Gallus gallus FGFR1OP Centrosomal protein 43

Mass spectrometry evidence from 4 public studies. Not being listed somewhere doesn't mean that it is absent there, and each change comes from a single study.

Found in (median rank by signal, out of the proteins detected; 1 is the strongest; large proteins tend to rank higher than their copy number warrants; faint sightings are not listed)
• midbrain — no. 1800 of 5800 (1 study)
• DT40 cells — no. 2000 of 6100 (1 study)
• bursa of Fabricius (Gallus gallus with Reticuloendotheliosis virus) — no. 3300 of 5600 (1 study)

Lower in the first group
• chondrogenic micromass cultures from chicken embryonic limb bud chondroprogenitor cells | day 6 vs day 1 of chondrogenic culture | quantified only in Day 1 (n=3)

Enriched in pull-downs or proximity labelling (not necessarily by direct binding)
• pull-downs of centriolar satellites from sucrose gradient fractions of chicken DT40 cells expressing PCM1-GFP | anti-GFP pull-down of PCM1-GFP vs IgG control pull-down | 1200× (n=5)
• pull-downs of centriolar satellites from sucrose gradient fractions of chicken STIL knockout DT40 cells expressing PCM1-GFP | anti-GFP pull-down of PCM1-GFP vs IgG control pull-down, in STIL knockout cells | quantified only in anti-GFP PCM1 (n=4)
• pull-downs of centriolar satellites from sucrose gradient fractions of chicken CEP152 knockout DT40 cells expressing PCM1-GFP | anti-GFP pull-down of PCM1-GFP vs IgG control pull-down, in CEP152 knockout cells | quantified only in anti-GFP PCM1 (n=3)